Protein abundance in human 22Rv1 prostate cancer cells after 4 h of DMSO vehicle (rows 1–386 of 3479)

22Rv1 is a human castration-resistant prostate cancer cell line that expresses the androgen receptor. Here the cells were given only the solvent DMSO for 4 hours, as the untreated reference for a study of a glucose-conjugated naphthoquinone drug candidate. Whole-cell proteins were digested and measured by label-free data-independent mass spectrometry.

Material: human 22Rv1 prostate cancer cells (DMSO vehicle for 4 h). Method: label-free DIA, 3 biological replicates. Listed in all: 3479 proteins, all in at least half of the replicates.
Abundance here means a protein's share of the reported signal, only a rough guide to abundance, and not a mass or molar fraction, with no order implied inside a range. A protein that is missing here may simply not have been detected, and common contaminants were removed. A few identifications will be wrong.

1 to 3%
ATP synthase F(1) complex subunit beta, mitochondrial (ATP5F1B) [P06576]; Glyceraldehyde-3-phosphate dehydrogenase (GAPDH) [P04406]; Histone H2B type 1-D (H2BC5/H2BC26/H2BC14/…) [P58876]; 60 kDa heat shock protein, mitochondrial (HSPD1) [P10809]; 10 kDa heat shock protein, mitochondrial (HSPE1) [P61604]; POTE ankyrin domain family member F (POTEF/ACTB/ACTA2/…) [A5A3E0]; Peptidyl-prolyl cis-trans isomerase A (PPIA) [P62937].

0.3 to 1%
Actin, cytoplasmic 1 (ACTB/ACTG1) [P60709]; Anterior gradient protein 2 homolog (AGR2) [O95994]; Adenylate kinase 2, mitochondrial (AK2) [P54819]; Fructose-bisphosphate aldolase A (ALDOA) [P04075]; ATP synthase F(1) complex subunit alpha, mitochondrial (ATP5F1A) [P25705]; Creatine kinase B-type (CKB) [P12277]; Elongation factor 1-alpha 1 (EEF1A1/EEF1A1P5) [P68104]; Elongation factor 1-alpha 2 (EEF1A2) [Q05639]; Neutral alpha-glucosidase AB (GANAB) [Q14697]; Histone H1.4 (H1-4) [P10412]; Histone H1.5 (H1-5) [P16401]; Histone H2A type 2-B (H2AC21) [Q8IUE6]; Histone H3-7 (H3-7) [Q5TEC6]; Histone H4 (H4C1) [P62805]; Heterogeneous nuclear ribonucleoprotein A1 (HNRNPA1) [P09651]; Heterogeneous nuclear ribonucleoproteins A2/B1 (HNRNPA2B1) [P22626]; Heterogeneous nuclear ribonucleoproteins C1/C2 (HNRNPC) [P07910]; Heterogeneous nuclear ribonucleoprotein M (HNRNPM) [P52272]; Endoplasmin (HSP90B1) [P14625]; Endoplasmic reticulum chaperone BiP (HSPA5) [P11021]; Heat shock cognate 71 kDa protein (HSPA8) [P11142]; Stress-70 protein, mitochondrial (HSPA9) [P38646]; Keratin, type I cytoskeletal 18 (KRT18) [P05783]; Lamin-B1 (LMNB1) [P20700]; Nucleophosmin (NPM1) [P06748]; Proliferating cell nuclear antigen (PCNA) [P12004].
Protein disulfide-isomerase A3 (PDIA3) [P30101]; Splicing factor, proline- and glutamine-rich (SFPQ) [P23246]; Serine hydroxymethyltransferase, mitochondrial (SHMT2) [P34897]; Serine/arginine-rich splicing factor 3 (SRSF3) [P84103]; Single-stranded DNA-binding protein, mitochondrial (SSBP1) [Q04837]; Stathmin (STMN1) [P16949]; Transgelin-2 (TAGLN2) [P37802]; Triosephosphate isomerase (TPI1) [P60174]; Tubulin alpha-1C chain (TUBA1C) [Q9BQE3]; Tubulin beta chain (TUBB) [P07437]; Tubulin beta-4B chain (TUBB4B) [P68371]; Neurosecretory protein VGF (VGF) [O15240]; Xaa-Pro aminopeptidase 3 (XPNPEP3) [Q9NQH7].

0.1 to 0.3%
Aminoacyl tRNA synthase complex-interacting multifunctional protein 1 (AIMP1) [Q12904]; THO complex subunit 4 (ALYREF) [Q86V81]; ATP synthase F(1) complex subunit epsilon, mitochondrial (ATP5F1E/ATP5F1EP2) [P56381]; ATP synthase peripheral stalk subunit OSCP, mitochondrial (ATP5PO) [P48047]; T-complex protein 1 subunit beta (CCT2) [P78371]; T-complex protein 1 subunit gamma (CCT3) [P49368]; T-complex protein 1 subunit epsilon (CCT5) [P48643]; T-complex protein 1 subunit zeta (CCT6A) [P40227]; T-complex protein 1 subunit theta (CCT8) [P50990]; Coiled-coil-helix-coiled-coil-helix domain-containing protein 2 (CHCHD2) [Q9Y6H1]; Creatine kinase U-type, mitochondrial (CKMT1A) [P12532]; Clathrin heavy chain 1 (CLTC) [Q00610]; Catechol O-methyltransferase (COMT) [P21964]; Cytochrome c oxidase subunit 5A, mitochondrial (COX5A) [P20674]; Citrate synthase, mitochondrial (CS) [O75390]; Dolichyl-diphosphooligosaccharide--protein glycosyltransferase 48 kDa subunit (DDOST) [P39656]; ATP-dependent RNA helicase A (DHX9) [Q08211].
Dihydropyrimidinase-related protein 5 (DPYSL5) [Q9BPU6]; Deoxyuridine 5'-triphosphate nucleotidohydrolase, mitochondrial (DUT) [P33316]; Delta(3,5)-Delta(2,4)-dienoyl-CoA isomerase, mitochondrial (ECH1) [Q13011]; Enoyl-CoA delta isomerase 1, mitochondrial (ECI1) [P42126]; Elongation factor 1-beta (EEF1B2) [P24534]; Elongation factor 1-delta (EEF1D) [P29692]; Elongation factor 2 (EEF2) [P13639]; Emerin (EMD) [P50402]; Alpha-enolase (ENO1) [P06733]; Fatty acid synthase (FASN) [P49327]; Ubiquitin-like FUBI-ribosomal protein eS30 fusion protein (FAU) [P62861]; Far upstream element-binding protein 1 (FUBP1) [Q96AE4]; Glutathione reductase, mitochondrial (GSR) [P00390]; Histone H1.0 (H1-0) [P07305]; Histone H3.1 (H3C1/H3-3A/H3C15) [P68431]; Trifunctional enzyme subunit alpha, mitochondrial (HADHA) [P40939]; Heterogeneous nuclear ribonucleoprotein F (HNRNPF) [P52597].
Heterogeneous nuclear ribonucleoprotein H (HNRNPH1) [P31943]; Heterogeneous nuclear ribonucleoprotein K (HNRNPK) [P61978]; Heterogeneous nuclear ribonucleoprotein U (HNRNPU) [Q00839]; Heat shock protein HSP 90-beta (HSP90AB1) [P08238]; Heat shock 70 kDa protein 6 (HSPA6) [P17066]; Heat shock protein beta-1 (HSPB1) [P04792]; Isocitrate dehydrogenase [NADP] cytoplasmic (IDH1) [O75874]; Inosine-5'-monophosphate dehydrogenase 2 (IMPDH2) [P12268]; KH domain-containing, RNA-binding, signal transduction-associated protein 1 (KHDRBS1) [Q07666]; Far upstream element-binding protein 2 (KHSRP) [Q92945]; Keratin, type II cytoskeletal 8 (KRT8) [P05787]; L-lactate dehydrogenase A chain (LDHA) [P00338]; L-lactate dehydrogenase B chain (LDHB) [P07195]; Prelamin-A/C (LMNA) [P02545]; Putative RNA-binding protein Luc7-like 2 (LUC7L2) [Q9Y383]; Microtubule-associated protein 4 (MAP4) [P27816]; Methionine adenosyltransferase 2 subunit beta (MAT2B) [Q9NZL9].
Malate dehydrogenase, cytoplasmic (MDH1) [P40925]; Malate dehydrogenase, mitochondrial (MDH2) [P40926]; Macrophage migration inhibitory factor (MIF) [P14174]; Myosin regulatory light chain 12B (MYL12B/MYL12A) [O14950]; Myosin light chain 6B (MYL6B/MYL6) [P14649]; Nucleolin (NCL) [P19338]; Nucleoside diphosphate kinase A (NME1/NME2) [P15531]; Non-POU domain-containing octamer-binding protein (NONO) [Q15233]; Protein disulfide-isomerase (P4HB) [P07237]; Proliferation-associated protein 2G4 (PA2G4) [Q9UQ80]; Bifunctional phosphoribosylaminoimidazole carboxylase/phosphoribosylaminoimidazole succinocarboxamide synthetase (PAICS) [P22234]; Parkinson disease protein 7 (PARK7) [Q99497]; Poly(rC)-binding protein 1 (PCBP1) [Q15365]; Poly(rC)-binding protein 3 (PCBP3/PCBP1/PCBP2) [P57721]; Protein-L-isoaspartate(D-aspartate) O-methyltransferase (PCMT1) [P22061]; Protein disulfide-isomerase A4 (PDIA4) [P13667]; Protein disulfide-isomerase A6 (PDIA6) [Q15084].
Profilin-1 (PFN1) [P07737]; Phosphoglycerate mutase 1 (PGAM1) [P18669]; Phosphoglycerate mutase 2 (PGAM2/PGAM1) [P15259]; Phosphoglycerate kinase 1 (PGK1) [P00558]; Prohibitin 1 (PHB1) [P35232]; D-3-phosphoglycerate dehydrogenase (PHGDH) [O43175]; Pyruvate kinase PKM (PKM) [P14618]; Peptidyl-prolyl cis-trans isomerase B (PPIB) [P23284]; Serine/threonine-protein phosphatase 2A 65 kDa regulatory subunit A alpha isoform (PPP2R1A) [P30153]; Polyglutamine-binding protein 1 (PQBP1) [O60828]; Peroxiredoxin-1 (PRDX1) [Q06830]; Peroxiredoxin-2 (PRDX2) [P32119]; Thioredoxin-dependent peroxide reductase, mitochondrial (PRDX3) [P30048]; Peroxiredoxin-6 (PRDX6) [P30041]; Glucosidase 2 subunit beta (PRKCSH) [P14314]; 26S proteasome regulatory subunit 6A (PSMC3) [P17980]; Prostaglandin E synthase 3 (PTGES3) [Q15185].
Ras-related protein Rab-11A (RAB11A/RAB11B) [P62491]; Histone-binding protein RBBP4 (RBBP4/RBBP7) [Q09028]; RNA-binding protein 14 (RBM14) [Q96PK6]; RNA-binding protein 3 (RBM3) [P98179]; RNA-binding protein with serine-rich domain 1 (RNPS1) [Q15287]; Large ribosomal subunit protein uL11 (RPL12) [P30050]; Large ribosomal subunit protein eL21 (RPL21) [P46778]; Large ribosomal subunit protein uL24 (RPL26) [P61254]; Large ribosomal subunit protein eL29 (RPL29) [P47914]; Large ribosomal subunit protein uL3 (RPL3) [P39023]; Large ribosomal subunit protein eL31 (RPL31) [P62899]; Large ribosomal subunit protein uL4 (RPL4) [P36578]; Large ribosomal subunit protein uL18 (RPL5) [P46777]; Large ribosomal subunit protein eL6 (RPL6) [Q02878]; Large ribosomal subunit protein uL2 (RPL8) [P62917]; Small ribosomal subunit protein uS11 (RPS14) [P62263]; Small ribosomal subunit protein uS5 (RPS2) [P15880].
Small ribosomal subunit protein eS21 (RPS21) [P63220]; Small ribosomal subunit protein eS25 (RPS25) [P62851]; Small ribosomal subunit protein eS27 (RPS27) [P42677]; Small ribosomal subunit protein eS28 (RPS28) [P62857]; Small ribosomal subunit protein uS14 (RPS29) [P62273]; Small ribosomal subunit protein uS7 (RPS5) [P46782]; Small ribosomal subunit protein eS6 (RPS6) [P62753]; Small ribosomal subunit protein uS2 (RPSA) [P08865]; RuvB-like 2 (RUVBL2) [Q9Y230]; SAP domain-containing ribonucleoprotein (SARNP) [P82979]; Vesicle-trafficking protein SEC22b (SEC22B) [O75396]; SH3 domain-binding glutamic acid-rich-like protein 3 (SH3BGRL3) [Q9H299]; Solute carrier family 25 member 3 (SLC25A3) [Q00325]; SRA stem-loop-interacting RNA-binding protein, mitochondrial (SLIRP) [Q9GZT3]; Staphylococcal nuclease domain-containing protein 1 (SND1) [Q7KZF4]; Putative small nuclear ribonucleoprotein G-like protein 15 (SNRPGP15/SNRPG) [A8MWD9]; Signal recognition particle 14 kDa protein (SRP14) [P37108].
Serine/arginine repetitive matrix protein 2 (SRRM2) [Q9UQ35]; Serine/arginine-rich splicing factor 7 (SRSF7) [Q16629]; Inactive C-alpha-formylglycine-generating enzyme 2 (SUMF2) [Q8NBJ7]; Tubulin-specific chaperone A (TBCA) [O75347]; Transferrin receptor protein 1 (TFRC) [P02786]; Transketolase (TKT) [P29401]; Transmembrane emp24 domain-containing protein 10 (TMED10) [P49755]; Voltage-gated monoatomic cation channel TMEM109 (TMEM109) [Q9BVC6]; Transcription intermediary factor 1-beta (TRIM28) [Q13263]; Tubulin alpha-4A chain (TUBA4A/TUBA1C) [P68366]; Tubulin beta-4A chain (TUBB4A/TUBB/TUBB4B/…) [P04350]; Elongation factor Tu, mitochondrial (TUFM) [P49411]; Ubiquitin-like modifier-activating enzyme 1 (UBA1) [P22314]; Cytochrome b-c1 complex subunit Rieske, mitochondrial (UQCRFS1) [P47985].

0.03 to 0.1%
Acetyl-CoA acetyltransferase, mitochondrial (ACAT1) [P24752]; ATP-citrate synthase (ACLY) [P53396]; Aconitate hydratase, mitochondrial (ACO2) [Q99798]; Alpha-actinin-4 (ACTN4) [O43707]; Adenosylhomocysteinase (AHCY) [P23526]; DNA repair nuclease/redox regulator APEX1 (APEX1) [P27695]; Bifunctional purine biosynthesis protein ATIC (ATIC) [P31939]; ATP synthase F(1) complex subunit delta, mitochondrial (ATP5F1D) [P30049]; ATP synthase F(0) complex subunit e, mitochondrial (ATP5ME) [P56385]; ATP synthase peripheral stalk subunit d, mitochondrial (ATP5PD) [O75947]; V-type proton ATPase catalytic subunit A (ATP6V1A) [P38606]; V-type proton ATPase subunit B, brain isoform (ATP6V1B2) [P21281]; BolA-like protein 2 (BOLA2) [Q9H3K6]; Basigin (BSG) [P35613]; Calmodulin-1 (CALM1/CALM2/CALM3) [P0DP23]; Cullin-associated NEDD8-dissociated protein 1 (CAND1) [Q86VP6]; Calnexin (CANX) [P27824].
Carbonyl reductase [NADPH] 1 (CBR1) [P16152]; Cell cycle and apoptosis regulator protein 2 (CCAR2) [Q8N163]; Coiled-coil domain-containing protein 124 (CCDC124) [Q96CT7]; T-complex protein 1 subunit eta (CCT7) [Q99832]; CD44 antigen (CD44) [P16070]; Cofilin-1 (CFL1) [P23528]; MICOS complex subunit MIC19 (CHCHD3) [Q9NX63]; Cytoskeleton-associated protein 4 (CKAP4) [Q07065]; COX assembly mitochondrial protein 2 homolog (CMC2) [Q9NRP2]; Coronin-1B (CORO1B) [Q9BR76]; Cytochrome c oxidase subunit 4 isoform 1, mitochondrial (COX4I1) [P13073]; Cytochrome c oxidase subunit 6B1 (COX6B1) [P14854]; Exportin-2 (CSE1L) [P55060]; Src substrate cortactin (CTTN) [Q14247]; Protein CutA (CUTA) [O60888]; Cytochrome c (CYCS) [P99999]; DDRGK domain-containing protein 1 (DDRGK1) [Q96HY6].
Probable ATP-dependent RNA helicase DDX17 (DDX17) [Q92841]; Nucleolar RNA helicase 2 (DDX21) [Q9NR30]; ATP-dependent RNA helicase DDX39A (DDX39A/DDX39B) [O00148]; Probable ATP-dependent RNA helicase DDX5 (DDX5) [P17844]; Dihydrolipoyl dehydrogenase, mitochondrial (DLD) [P09622]; Dihydrolipoyllysine-residue succinyltransferase component of 2-oxoglutarate dehydrogenase complex, mitochondrial (DLST) [P36957]; Dihydropyrimidinase-related protein 2 (DPYSL2) [Q16555]; Dynein light chain roadblock-type 1 (DYNLRB1) [Q9NP97]; Enoyl-CoA hydratase, mitochondrial (ECHS1) [P30084]; Elongation factor 1-gamma (EEF1G) [P26641]; Eukaryotic translation initiation factor 4B (EIF4B) [P23588]; Eukaryotic translation initiation factor 4 gamma 1 (EIF4G1) [Q04637]; Eukaryotic translation initiation factor 5A-1 (EIF5A) [P63241]; Eukaryotic translation initiation factor 6 (EIF6) [P56537]; ELAV-like protein 1 (ELAVL1) [Q15717]; Bifunctional glutamate/proline--tRNA ligase (EPRS1) [P07814]; Endoplasmic reticulum resident protein 29 (ERP29) [P30040].
Endoplasmic reticulum resident protein 44 (ERP44) [Q9BS26]; Extended synaptotagmin-1 (ESYT1) [Q9BSJ8]; Electron transfer flavoprotein subunit beta (ETFB) [P38117]; Protein FAM3C (FAM3C) [Q92520]; Phenylalanine--tRNA ligase beta subunit (FARSB) [Q9NSD9]; rRNA 2'-O-methyltransferase fibrillarin (FBL) [P22087]; Fumarate hydratase, mitochondrial (FH) [P07954]; Peptidyl-prolyl cis-trans isomerase FKBP2 (FKBP2) [P26885]; Peptidyl-prolyl cis-trans isomerase FKBP4 (FKBP4) [Q02790]; Ras GTPase-activating protein-binding protein 2 (G3BP2) [Q9UN86]; Glutamine amidotransferase-like class 1 domain-containing protein 3, mitochondrial (GATD3) [P0DPI2]; GTP cyclohydrolase 1 feedback regulatory protein (GCHFR) [P30047]; Rab GDP dissociation inhibitor beta (GDI2) [P50395]; Glutathione hydrolase 1 proenzyme (GGT1) [P19440]; Glutamate dehydrogenase 1, mitochondrial (GLUD1) [P00367]; Glucose-6-phosphate isomerase (GPI) [P06744]; G-rich sequence factor 1 (GRSF1) [Q12849].
Histone H2A type 1-B/E (H2AC4/H2AC11/H2AC7/…) [P04908]; Histone H2A.Z (H2AZ1/H2AZ2) [P0C0S5]; Histone H2B type 3-B (H2BC26) [Q8N257]; Trifunctional enzyme subunit beta, mitochondrial (HADHB) [P55084]; Adenosine 5'-monophosphoramidase HINT1 (HINT1) [P49773]; Heterogeneous nuclear ribonucleoprotein A0 (HNRNPA0) [Q13151]; Heterogeneous nuclear ribonucleoprotein H3 (HNRNPH3) [P31942]; Heterogeneous nuclear ribonucleoprotein L (HNRNPL) [P14866]; Heterogeneous nuclear ribonucleoprotein R (HNRNPR) [O43390]; Heterogeneous nuclear ribonucleoprotein U-like protein 2 (HNRNPUL2) [Q1KMD3]; Heterochromatin protein 1-binding protein 3 (HP1BP3) [Q5SSJ5]; Hypoxanthine-guanine phosphoribosyltransferase (HPRT1) [P00492]; 3-hydroxyacyl-CoA dehydrogenase type-2 (HSD17B10) [Q99714]; Heat shock protein HSP 90-alpha (HSP90AA1) [P07900]; Heat shock protein beta-6 (HSPB6) [O14558]; Hypoxia up-regulated protein 1 (HYOU1) [Q9Y4L1]; Isocitrate dehydrogenase [NADP], mitochondrial (IDH2) [P48735].
Isocitrate dehydrogenase [NAD] subunit alpha, mitochondrial (IDH3A) [P50213]; Interleukin enhancer-binding factor 3 (ILF3) [Q12906]; Importin subunit alpha-1 (KPNA2) [P52292]; Importin subunit beta-1 (KPNB1) [Q14974]; Keratin, type I cytoskeletal 19 (KRT19) [P08727]; LIM and SH3 domain protein 1 (LASP1) [Q14847]; Lamin-B2 (LMNB2) [Q03252]; U6 snRNA-associated Sm-like protein LSm3 (LSM3) [P62310]; Core histone macro-H2A.1 (MACROH2A1) [O75367]; S-adenosylmethionine synthase isoform type-2 (MAT2A) [P31153]; Matrin-3 (MATR3) [P43243]; Malectin (MLEC) [Q14165]; Large ribosomal subunit protein mL50 (MRPL50) [Q8N5N7]; Cytochrome c oxidase subunit 2 (MT-CO2) [P00403]; C-1-tetrahydrofolate synthase, cytoplasmic (MTHFD1) [P11586]; Bifunctional methylenetetrahydrofolate dehydrogenase/cyclohydrolase, mitochondrial (MTHFD2) [P13995]; Myelin expression factor 2 (MYEF2) [Q9P2K5].
Myosin-9 (MYH9) [P35579]; Asparagine--tRNA ligase, cytoplasmic (NARS1) [O43776]; Nuclear autoantigenic sperm protein (NASP) [P49321]; NADH dehydrogenase [ubiquinone] 1 beta subcomplex subunit 1 (NDUFB1) [O75438]; NADH dehydrogenase [ubiquinone] iron-sulfur protein 3, mitochondrial (NDUFS3) [O75489]; Protein NipSnap homolog 1 (NIPSNAP1) [Q9BPW8]; Nucleoside diphosphate kinase B (NME2) [P22392]; Nucleolar and coiled-body phosphoprotein 1 (NOLC1) [Q14978]; Nuclear mitotic apparatus protein 1 (NUMA1) [Q14980]; 2-oxoglutarate dehydrogenase complex component E1 (OGDH) [Q02218]; Poly [ADP-ribose] polymerase 1 (PARP1) [P09874]; Pterin-4-alpha-carbinolamine dehydratase (PCBD1) [P61457]; Pyruvate dehydrogenase E1 component subunit beta, mitochondrial (PDHB) [P11177]; Phosphatidylethanolamine-binding protein 1 (PEBP1) [P30086]; 6-phosphogluconate dehydrogenase, decarboxylating (PGD) [P52209]; 6-phosphogluconolactonase (PGLS) [O95336]; Membrane-associated progesterone receptor component 1 (PGRMC1) [O00264].
Membrane-associated progesterone receptor component 2 (PGRMC2) [O15173]; Prohibitin-2 (PHB2) [Q99623]; Peptidyl-prolyl cis-trans isomerase NIMA-interacting 1 (PIN1) [Q13526]; Plakophilin-3 (PKP3) [Q9Y446]; Perilipin-3 (PLIN3) [O60664]; Inorganic pyrophosphatase (PPA1) [Q15181]; Peroxiredoxin-4 (PRDX4) [Q13162]; DNA-dependent protein kinase catalytic subunit (PRKDC) [P78527]; Proteasome subunit alpha type-5 (PSMA5) [P28066]; Proteasome subunit beta type-6 (PSMB6) [P28072]; 26S proteasome regulatory subunit 10B (PSMC6) [P62333]; Parathymosin (PTMS) [P20962]; Ras-related protein Rab-7a (RAB7A) [P51149]; Ran-specific GTPase-activating protein (RANBP1) [P43487]; RNA-binding protein 39 (RBM39) [Q14498]; Regulator of chromosome condensation (RCC1) [P18754]; Large ribosomal subunit protein uL16 (RPL10) [P27635].
Large ribosomal subunit protein eL13 (RPL13) [P26373]; Large ribosomal subunit protein uL22 (RPL17) [P18621]; Large ribosomal subunit protein eL22 (RPL22) [P35268]; Large ribosomal subunit protein eL24 (RPL24) [P83731]; Large ribosomal subunit protein uL15 (RPL27A) [P46776]; Large ribosomal subunit protein eL33 (RPL35A) [P18077]; Large ribosomal subunit protein uL30 (RPL7) [P18124]; Large ribosomal subunit protein eL8 (RPL7A) [P62424]; Large ribosomal subunit protein uL10 (RPLP0) [P05388]; Dolichyl-diphosphooligosaccharide--protein glycosyltransferase subunit 1 (RPN1) [P04843]; Small ribosomal subunit protein uS17 (RPS11) [P62280]; Small ribosomal subunit protein eS12 (RPS12) [P25398]; Small ribosomal subunit protein uS8 (RPS15A) [P62244]; Small ribosomal subunit protein uS9 (RPS16) [P62249]; Small ribosomal subunit protein eS17 (RPS17) [P08708]; Small ribosomal subunit protein uS13 (RPS18) [P62269]; Small ribosomal subunit protein eS19 (RPS19) [P39019].
Small ribosomal subunit protein uS10 (RPS20) [P60866]; Ubiquitin-ribosomal protein eS31 fusion protein (RPS27A/UBA52) [P62979]; Small ribosomal subunit protein eS1 (RPS3A) [P61247]; Small ribosomal subunit protein eS4, X isoform (RPS4X) [P62701]; Small ribosomal subunit protein eS7 (RPS7) [P62081]; RRP12-like protein (RRP12) [Q5JTH9]; RNA-splicing ligase RtcB homolog (RTCB) [Q9Y3I0]; RuvB-like 1 (RUVBL1) [Q9Y265]; Protein S100-A11 (S100A11) [P31949]; Protein S100-A6 (S100A6) [P06703]; Histone deacetylase complex subunit SAP18 (SAP18) [O00422]; Secretory carrier-associated membrane protein 3 (SCAMP3) [O14828]; Sterol carrier protein 2 (SCP2) [P22307]; Succinate dehydrogenase [ubiquinone] iron-sulfur subunit, mitochondrial (SDHB) [P21912]; Protein transport protein Sec16A (SEC16A) [O15027]; Protein transport protein Sec61 subunit beta (SEC61B) [P60468]; SERPINE1 mRNA-binding protein 1 (SERBP1) [Q8NC51].
Splicing factor 3B subunit 2 (SF3B2) [Q13435]; 14-3-3 protein sigma (SFN) [P31947]; Sideroflexin-3 (SFXN3) [Q9BWM7]; ADP/ATP translocase 2 (SLC25A5/SLC25A4/SLC25A6) [P05141]; Amino acid transporter heavy chain SLC3A2 (SLC3A2) [P08195]; Large neutral amino acids transporter small subunit 1 (SLC7A5) [Q01650]; Survival motor neuron protein (SMN1) [Q16637]; U1 small nuclear ribonucleoprotein 70 kDa (SNRNP70) [P08621]; Small nuclear ribonucleoprotein Sm D3 (SNRPD3) [P62318]; Protein SON (SON) [P18583]; Spermidine synthase (SRM) [P19623]; Signal recognition particle 9 kDa protein (SRP9) [P49458]; Serine/arginine-rich splicing factor 1 (SRSF1) [Q07955]; Serine/arginine-rich splicing factor 6 (SRSF6) [Q13247]; Serine/arginine-rich splicing factor 9 (SRSF9) [Q13242]; Small ubiquitin-related modifier 1 (SUMO1) [P63165]; Small ubiquitin-related modifier 3 (SUMO3/SUMO2) [P55854].
Sulfite oxidase, mitochondrial (SUOX) [P51687]; Thyroid hormone receptor-associated protein 3 (THRAP3) [Q9Y2W1]; Transmembrane protein 205 (TMEM205) [Q6UW68]; Thiosulfate:glutathione sulfurtransferase (TSTD1) [Q8NFU3]; Tubulin gamma-1 chain (TUBG1) [P23258]; NEDD8-conjugating enzyme Ubc12 (UBE2M) [P61081]; Ubiquitin-conjugating enzyme E2 N (UBE2N) [P61088]; Ubiquilin-4 (UBQLN4/UBQLN1) [Q9NRR5]; UDP-glucose 6-dehydrogenase (UGDH) [O60701]; Cytochrome b-c1 complex subunit 1, mitochondrial (UQCRC1) [P31930]; Valine--tRNA ligase (VARS1) [P26640]; Vasodilator-stimulated phosphoprotein (VASP) [P50552]; Synaptic vesicle membrane protein VAT-1 homolog (VAT1) [Q99536]; Transitional endoplasmic reticulum ATPase (VCP) [P55072]; Non-selective voltage-gated ion channel VDAC2 (VDAC2) [P45880]; WD repeat-containing protein 1 (WDR1) [O75083]; X-ray repair cross-complementing protein 5 (XRCC5) [P13010].
X-ray repair cross-complementing protein 6 (XRCC6) [P12956]; 5'-3' exoribonuclease 2 (XRN2) [Q9H0D6]; 14-3-3 protein zeta/delta (YWHAZ) [P63104].

Glycolytic enzymes, chaperones, cytoskeletal proteins and histones fill much of the top of the list, as expected for a fast-growing cell line. The neurosecretory protein VGF and the secretory-pathway protein AGR2 also rank among the more abundant proteins.